Equus caballus MAGED2 (MAGE family member D2)

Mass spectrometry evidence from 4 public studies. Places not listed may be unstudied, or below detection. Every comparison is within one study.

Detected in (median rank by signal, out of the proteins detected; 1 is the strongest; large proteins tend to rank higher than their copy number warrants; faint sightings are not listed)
- articular cartilage | no. 1100 of 3000 (1 study)
- right atrium | no. 1700 of 4800 (1 study)
- left atrium | no. 1900 of 4500 (1 study)
- right ventricle | no. 1900 of 4600 (1 study)
- left ventricle | no. 2000 of 4500 (1 study)
- deep digital flexor tendon | no. 2100 of 3900 (1 study)
- superficial digital flexor tendon | no. 2300 of 4600 (1 study)
- myofibroblasts | no. 2200 of 3200 (1 study)